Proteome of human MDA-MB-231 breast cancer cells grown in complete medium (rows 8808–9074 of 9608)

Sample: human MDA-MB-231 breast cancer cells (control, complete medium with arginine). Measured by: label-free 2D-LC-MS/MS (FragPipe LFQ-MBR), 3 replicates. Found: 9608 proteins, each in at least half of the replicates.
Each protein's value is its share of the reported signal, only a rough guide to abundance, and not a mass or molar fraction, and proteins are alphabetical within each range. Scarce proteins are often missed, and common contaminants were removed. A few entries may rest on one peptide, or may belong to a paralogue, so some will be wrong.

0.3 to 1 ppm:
gene_name,protein_name
ADAMTSL4,ADAMTS-like protein 4
ANKRD2,Ankyrin repeat domain-containing protein 2
APEX2,DNA-(apurinic or apyrimidinic site) endonuclease 2
ATP5MJ,"ATP synthase F(0) complex subunit j, mitochondrial"
BTN3A3,Butyrophilin subfamily 3 member A3
ENST00000262968.9,
FGF13,Fibroblast growth factor 13
KLHL24,Kelch-like protein 24
LRIG2,Leucine-rich repeats and immunoglobulin-like domains protein 2
NRP2,Neuropilin-2
PKIG,cAMP-dependent protein kinase inhibitor gamma
SARAF,Store-operated calcium entry-associated regulatory factor
SH3RF2,E3 ubiquitin-protein ligase SH3RF2
SLC29A3,Equilibrative nucleoside transporter 3
TOB2,Protein Tob2
TXNDC11,Thioredoxin domain-containing protein 11
ZNF205,Transcriptional repressor RHIT
ZNF410,Zinc finger protein 410
ZNF485,Zinc finger protein 485

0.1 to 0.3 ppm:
id,protein
ABI3,ABI gene family member 3
ACAP3,"Arf-GAP with coiled-coil, ANK repeat and PH domain-containing protein 3"
ADAP1,Arf-GAP with dual PH domain-containing protein 1
AHI1,Jouberin
AKAP5,A-kinase anchor protein 5
AMACR,Alpha-methylacyl-CoA racemase
ANO8,Anoctamin-8
APOL6,Apolipoprotein L6
AR,Androgen receptor
ARHGAP9,Rho GTPase-activating protein 9
ARHGEF5,Rho guanine nucleotide exchange factor 5
ARNT2,Aryl hydrocarbon receptor nuclear translocator 2
ARSK,Arylsulfatase K
B4GALT5,"Beta-1,4-galactosyltransferase 5"
BAHD1,Bromo adjacent homology domain-containing 1 protein
BANK1,B-cell scaffold protein with ankyrin repeats
BBS1,BBSome complex member BBS1
BMAL2,Basic helix-loop-helix ARNT-like protein 2
BOK,Bcl-2-related ovarian killer protein
C19orf44,Uncharacterized protein C19orf44
C4orf33,UPF0462 protein C4orf33
CCDC66,Coiled-coil domain-containing protein 66
CCDC69,Coiled-coil domain-containing protein 69
CDC42,Cell division control protein 42 homolog
CDIN1,CDAN1-interacting nuclease 1
CDKN2D,Cyclin-dependent kinase 4 inhibitor D
CEACAM1,Cell adhesion molecule CEACAM1
CEP162,Centrosomal protein of 162 kDa
CNKSR3,Connector enhancer of kinase suppressor of ras 3
COQ10A,"Coenzyme Q-binding protein COQ10 homolog A, mitochondrial"
CPNE7,Copine-7
CYB5D2,Neuferricin
CYP1B1,Cytochrome P450 1B1
CYTH4,Cytohesin-4
DAGLA,Diacylglycerol lipase-alpha
DCAF4,DDB1- and CUL4-associated factor 4
DET1,DET1 homolog
DMTF1,Cyclin-D-binding Myb-like transcription factor 1
DNAH14,Dynein axonemal heavy chain 14
DOCK3,Dedicator of cytokinesis protein 3
DUSP22,Dual specificity protein phosphatase 22
DYNLT2B,Dynein light chain Tctex-type protein 2B
E2F6,Transcription factor E2F6
EDEM2,ER degradation-enhancing alpha-mannosidase-like protein 2
ELAC1,Zinc phosphodiesterase ELAC protein 1
EMC9,ER membrane protein complex subunit 9
ENST00000225282.8,
ENST00000242323.7,
ENST00000252577.5,
ENST00000265993.9,
ENST00000317931.7,
ENST00000322282.7,
ENST00000354177.4,
ENST00000368877.5,
ENST00000378545.3,
ENST00000389672.5,
ENST00000405342.1,
ENST00000413514.2,
ENST00000416611.1,
ENST00000447027.1,
ENST00000508305.1,
ENST00000509982.1,
ENST00000527898.1,
ENST00000534526.2,
ENST00000537447.1,
ENST00000550201.1,
ENST00000553856.1,
ENST00000578713.1,
ENST00000592420.1,
ENST00000603700.1,
ERMARD,Endoplasmic reticulum membrane-associated RNA degradation protein
ETV1,ETS translocation variant 1
EVI2A,Protein EVI2A
EXOC7,Exocyst complex component 7
EXPH5,Exophilin-5
FAM83H,Protein FAM83H
FANCF,Fanconi anemia group F protein
FBN1,Fibrillin-1
FBXO17,F-box only protein 17
FBXO27,F-box only protein 27
FBXW9,F-box/WD repeat-containing protein 9
FCSK,L-fucose kinase
FEM1C,Protein fem-1 homolog C
FGGY,FGGY carbohydrate kinase domain-containing protein
GALNT13,Polypeptide N-acetylgalactosaminyltransferase 13
GALNT18,Polypeptide N-acetylgalactosaminyltransferase 18
GATA2,Endothelial transcription factor GATA-2
GBP3,Guanylate-binding protein 3
GLCCI1,Glucocorticoid-induced transcript 1 protein
GLMP,Glycosylated lysosomal membrane protein
GRK5,G protein-coupled receptor kinase 5
GYPC,Glycophorin-C
HAPLN3,Hyaluronan and proteoglycan link protein 3
HELQ,Helicase POLQ-like
HERPUD2,Homocysteine-responsive endoplasmic reticulum-resident ubiquitin-like domain member 2 protein
HGSNAT,Heparan-alpha-glucosaminide N-acetyltransferase
HIVEP3,Transcription factor HIVEP3
HMGCR,3-hydroxy-3-methylglutaryl-coenzyme A reductase
HOXD4,Homeobox protein Hox-D4
HSF2,Heat shock factor protein 2
HSPA1L,Heat shock 70 kDa protein 1-like
HTD2,"Hydroxyacyl-thioester dehydratase type 2, mitochondrial"
IFI44,Interferon-induced protein 44
IL4R,Interleukin-4 receptor subunit alpha
IL6,Interleukin-6
IMMP2L,Mitochondrial inner membrane protease subunit 2
INAVA,Innate immunity activator protein
INA_HUMAN,
INSYN2B,Protein INSYN2B
IRAK3,Interleukin-1 receptor-associated kinase 3
ISYNA1,Inositol-3-phosphate synthase 1
JCHAIN,Immunoglobulin J chain
KCTD21,BTB/POZ domain-containing protein KCTD21
KIAA1586,E3 SUMO-protein ligase KIAA1586
KLHDC10,Kelch domain-containing protein 10
KLHDC3,Kelch domain-containing protein 3
LAMP3,Lysosome-associated membrane glycoprotein 3
LCN2,Neutrophil gelatinase-associated lipocalin
LIF,Leukemia inhibitory factor
LIN7A,Protein lin-7 homolog A
MAML2,Mastermind-like protein 2
MARK4,MAP/microtubule affinity-regulating kinase 4
MARVELD1,MARVEL domain-containing protein 1
METTL25B,Methyltransferase-like protein 25B
METTL4,N(6)-adenine-specific methyltransferase METTL4
MID2,Probable E3 ubiquitin-protein ligase MID2
MIDN,Midnolin
MKS1,Tectonic-like complex member MKS1
MLLT3,Protein AF-9
MOB3C,MOB kinase activator 3C
MPLKIP,M-phase-specific PLK1-interacting protein
MSH5,MutS protein homolog 5
MXD1,Max dimerization protein 1
NEIL1,Endonuclease 8-like 1
NR1D1,Nuclear receptor subfamily 1 group D member 1
NSMF,NMDA receptor synaptonuclear signaling and neuronal migration factor
NUDT8,Mitochondrial coenzyme A diphosphatase NUDT8
NXPE3,NXPE family member 3
ORAI2,Protein orai-2
OSCP1,Protein OSCP1
PARD6G,Partitioning defective 6 homolog gamma
PARP16,Protein mono-ADP-ribosyltransferase PARP16
PARP3,Protein mono-ADP-ribosyltransferase PARP3
PATJ,InaD-like protein
PCDHB2,Protocadherin beta-2
PER1,Period circadian protein homolog 1
PEX7,Peroxisomal targeting signal 2 receptor
PGBD1,PiggyBac transposable element-derived protein 1
PGBD2,PiggyBac transposable element-derived protein 2
PHTF2,Protein PHTF2
PID1,"PTB-containing, cubilin and LRP1-interacting protein"
PIK3C2B,Phosphatidylinositol 4-phosphate 3-kinase C2 domain-containing subunit beta
PITPNM2,Membrane-associated phosphatidylinositol transfer protein 2
POLI,DNA polymerase iota
PRICKLE1,Prickle-like protein 1
PTOV1,Prostate tumor-overexpressed gene 1 protein
RAD52,DNA repair protein RAD52 homolog
RADIL,Ras-associating and dilute domain-containing protein
RBAK,RB-associated KRAB zinc finger protein
RBPMS2,RNA-binding protein with multiple splicing 2
RFNG,"Beta-1,3-N-acetylglucosaminyltransferase radical fringe"
RFX2,DNA-binding protein RFX2
RIMKLB,Beta-citrylglutamate synthase B
RNF216,E3 ubiquitin-protein ligase RNF216
RNF26,E3 ubiquitin-protein ligase RNF26
RNF4,E3 ubiquitin-protein ligase RNF4
RPGRIP1L,Protein fantom
RPP21,Ribonuclease P protein subunit p21
S100PBP,S100P-binding protein
S1PR3,Sphingosine 1-phosphate receptor 3
SERINC5,Serine incorporator 5
SERPINB13,Serpin B13
SERPINB5,Serpin B5
SETD5,Histone-lysine N-methyltransferase SETD5
SETD9,SET domain-containing protein 9
SGMS2,Phosphatidylcholine:ceramide cholinephosphotransferase 2
SHISA2,Protein shisa-2 homolog
SLC22A3,Solute carrier family 22 member 3
SLC25A28,Mitoferrin-2
SLC29A2,Equilibrative nucleoside transporter 2
SLC35E4,Solute carrier family 35 member E4
SLC37A1,Glucose-6-phosphate exchanger SLC37A1
SLCO2A1,Solute carrier organic anion transporter family member 2A1
SLCO6A1,Solute carrier organic anion transporter family member 6A1
SLF1,SMC5-SMC6 complex localization factor protein 1
SNAPC3,snRNA-activating protein complex subunit 3
SOCS3,Suppressor of cytokine signaling 3
SOD3,Extracellular superoxide dismutase [Cu-Zn]
SPIDR,DNA repair-scaffolding protein
SPIRE2,Protein spire homolog 2
ST6GAL1,"Beta-galactoside alpha-2,6-sialyltransferase 1"
STEAP1,STEAP1 protein
STON2,Stonin-2
SUPT3H,Transcription initiation protein SPT3 homolog
SVBP,Small vasohibin-binding protein
SYDE2,Rho GTPase-activating protein SYDE2
SYNGR3,Synaptogyrin-3
TADA2B,Transcriptional adapter 2-beta
TBC1D14,TBC1 domain family member 14
TBCCD1,TBCC domain-containing protein 1
TBRG1,Transforming growth factor beta regulator 1
TICAM1,TIR domain-containing adapter molecule 1
TIGD5,Tigger transposable element-derived protein 5
TLR6,Toll-like receptor 6
TMEM127,Transmembrane protein 127
TMEM128,Transmembrane protein 128
TMEM51,Transmembrane protein 51
TMT1A,Thiol S-methyltransferase TMT1A
TMTC4,Protein O-mannosyl-transferase TMTC4
TRAK2,Trafficking kinesin-binding protein 2
TRIM62,E3 ubiquitin-protein ligase TRIM62
TRMO,tRNA (adenine(37)-N6)-methyltransferase
TTLL5,Tubulin polyglutamylase TTLL5
USP37,Ubiquitin carboxyl-terminal hydrolase 37
USP45,Ubiquitin carboxyl-terminal hydrolase 45
VPS9D1,VPS9 domain-containing protein 1
XK,Endoplasmic reticulum membrane adapter protein XK
XKR9,XK-related protein 9
YBX2,Y-box-binding protein 2
ZCCHC2,Zinc finger CCHC domain-containing protein 2
ZDBF2,DBF4-type zinc finger-containing protein 2
ZFP82,Zinc finger protein 82 homolog
ZNF12,Zinc finger protein 12
ZNF124,Zinc finger protein 124
ZNF221,Zinc finger protein 221
ZNF224,Zinc finger protein 224
ZNF227,Zinc finger protein 227
ZNF239,Zinc finger protein 239
ZNF286A,Zinc finger protein 286A
ZNF337,Zinc finger protein 337
ZNF362,Zinc finger protein 362
ZNF444,Zinc finger protein 444
ZNF445,Zinc finger protein 445
ZNF446,Zinc finger protein 446
ZNF48,Zinc finger protein 48
ZNF486,Zinc finger protein 486
ZNF518B,Zinc finger protein 518B
ZNF529,Zinc finger protein 529
ZNF616,Zinc finger protein 616
ZNF721,Zinc finger protein 721
ZNF76,Zinc finger protein 76
ZNF765,Zinc finger protein 765
ZNF829,Zinc finger protein 829
ZNF93,Zinc finger protein 93
ZSCAN21,Zinc finger and SCAN domain-containing protein 21
ZSCAN25,Zinc finger and SCAN domain-containing protein 25
ZSWIM1,Zinc finger SWIM domain-containing protein 1
ZSWIM9,Uncharacterized protein ZSWIM9